Proteins co-purifying with wild-type TRIM25 versus a TRIM25-knockout control in uninfected human 293T cells

TRIM25 is a RING-type E3 ubiquitin ligase involved in antiviral defence and cancer-related pathways. A TRIM25-knockout clone of human 293T cells was given doxycycline-inducible wild-type TRIM25. TRIM25 was immunoprecipitated from these cells and from the unreconstituted knockout, which serves as a background control. The cells were mock-infected.

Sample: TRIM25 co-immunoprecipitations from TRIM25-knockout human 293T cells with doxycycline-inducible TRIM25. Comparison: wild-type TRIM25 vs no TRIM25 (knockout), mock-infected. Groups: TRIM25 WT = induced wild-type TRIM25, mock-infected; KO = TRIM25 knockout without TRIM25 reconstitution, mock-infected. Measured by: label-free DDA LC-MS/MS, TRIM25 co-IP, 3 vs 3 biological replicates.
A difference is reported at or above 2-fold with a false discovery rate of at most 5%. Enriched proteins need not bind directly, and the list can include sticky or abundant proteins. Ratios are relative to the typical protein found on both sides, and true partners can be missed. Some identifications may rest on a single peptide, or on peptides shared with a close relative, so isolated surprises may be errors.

Of 674 proteins compared, 45 were enriched.

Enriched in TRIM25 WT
* TRIM25 (E3 ubiquitin/ISG15 ligase TRIM25) [Q14258]  5100×, 3/3 agree, q=0.0002
* G3BP2 (Ras GTPase-activating protein-binding protein 2) [Q9UN86]  59×, 3/3 agree, q=0.0003
* NME1 (Nucleoside diphosphate kinase A) [P15531]  58×, 3/3 agree, q=0.0008
* PABPC1 (Polyadenylate-binding protein 1) [P11940]  35×, 3/3 agree, q=0.003
* CWC15 (Spliceosome-associated protein CWC15 homolog) [Q9P013]  30×, 3/3 agree, q=0.007
* PABPC4 (Polyadenylate-binding protein 4) [Q13310]  29×, 3/3 agree, q=0.01
* RPLP0 (Large ribosomal subunit protein uL10) [P05388]  21×, 3/3 agree, q=0.01
* UPF1 (Regulator of nonsense transcripts 1) [Q92900]  17×, 3/3 agree, q=0.009
* G3BP1 (Ras GTPase-activating protein-binding protein 1) [Q13283]  14×, 3/3 agree, q=0.004
* RPL36 (Large ribosomal subunit protein eL36) [Q9Y3U8]  13×, 3/3 agree, q=0.002
* SSB (Lupus La protein) [P05455]  12×, 3/3 agree, q=0.02
* RPS12 (Small ribosomal subunit protein eS12) [P25398]  11×, 3/3 agree, q=0.009
* POLDIP2 (Polymerase delta-interacting protein 2) [Q9Y2S7]  11×, 3/3 agree, q=0.03
* RCN2 (Reticulocalbin-2) [Q14257]  10×, 3/3 agree, q=0.03
* DDX50 (ATP-dependent RNA helicase DDX50) [Q9BQ39]  10×, 3/3 agree, q=0.03
* DDX21 (Nucleolar RNA helicase 2) [Q9NR30]  10×, 3/3 agree, q=0.007
* RPL12 (Large ribosomal subunit protein uL11) [P30050]  8.9×, 3/3 agree, q=0.02
* DNAJA1 (DnaJ homolog subfamily A member 1) [P31689]  8.5×, 3/3 agree, q=0.04
* MRPL11 (Large ribosomal subunit protein uL11m) [Q9Y3B7]  8.4×, 3/3 agree, q=0.04
* MRPS25 (Small ribosomal subunit protein mS25) [P82663]  8.4×, 3/3 agree, q=0.009
* H1-10 (Histone H1.10) [Q92522]  8.2×, 3/3 agree, q=0.008
* RPS3A (Small ribosomal subunit protein eS1) [P61247]  7.9×, 3/3 agree, q=0.008
* RPL31 (Large ribosomal subunit protein eL31) [P62899]  7.7×, 3/3 agree, q=0.04
* RPL14 (Large ribosomal subunit protein eL14) [P50914]  7.3×, 3/3 agree, q=0.04
* RPS8 (Small ribosomal subunit protein eS8) [P62241]  7×, 3/3 agree, q=0.008
* RPL23A (Large ribosomal subunit protein uL23) [P62750]  6.9×, 3/3 agree, q=0.02
* LARP1 (La-related protein 1) [Q6PKG0]  6.9×, 3/3 agree, q=0.03
* RPL18A (Large ribosomal subunit protein eL20) [Q02543]  6.7×, 3/3 agree, q=0.02
* HSPA9 (Stress-70 protein, mitochondrial) [P38646]  6.7×, 3/3 agree, q=0.009
* RPL7A (Large ribosomal subunit protein eL8) [P62424]  6.2×, 3/3 agree, q=0.01
* RPL8 (Large ribosomal subunit protein uL2) [P62917]  6.2×, 3/3 agree, q=0.01
* RPL29 (Large ribosomal subunit protein eL29) [P47914]  5.8×, 3/3 agree, q=0.01
* IGF2BP3 (Insulin-like growth factor 2 mRNA-binding protein 3) [O00425]  5.5×, 3/3 agree, q=0.03
* RPL6 (Large ribosomal subunit protein eL6) [Q02878]  5.2×, 3/3 agree, q=0.02
* HSPA5 (Endoplasmic reticulum chaperone BiP) [P11021]  5×, 3/3 agree, q=0.05
* RPL3 (Large ribosomal subunit protein uL3) [P39023]  4.9×, 3/3 agree, q=0.04
* TRIM39 (E3 ubiquitin-protein ligase TRIM39) [Q9HCM9]  4.4×, 3/3 agree, q=0.04
* SKI (Ski oncogene) [P12755]  4.1×, 3/3 agree, q=0.04
* RPL28 (Large ribosomal subunit protein eL28) [P46779]  4×, 3/3 agree, q=0.04
* RPL4 (Large ribosomal subunit protein uL4) [P36578]  3.5×, 3/3 agree, q=0.03
* ATP5F1A (ATP synthase F(1) complex subunit alpha, mitochondrial) [P25705]  3.5×, 3/3 agree, q=0.05

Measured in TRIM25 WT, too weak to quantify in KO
* SMARCC1 (SWI/SNF complex subunit SMARCC1) [Q92922]  3/3 replicates
* PURA (Transcriptional activator protein Pur-alpha) [Q00577]  3/3 replicates
* PTGES3 (Prostaglandin E synthase 3) [Q15185]  3/3 replicates
* PDIA3 (Protein disulfide-isomerase A3) [P30101]  3/3 replicates

Besides the bait itself, the stress granule proteins G3BP1 and G3BP2, the nucleoside diphosphate kinase NME1, the poly(A)-binding proteins PABPC1 and PABPC4 and the nonsense-mediated decay helicase UPF1 are among the most enriched partners. Many cytosolic ribosomal proteins and other RNA-binding proteins are also enriched, and some of these may co-purify through shared RNA rather than direct binding. These values reflect enrichment in a pull-down, not cellular abundance.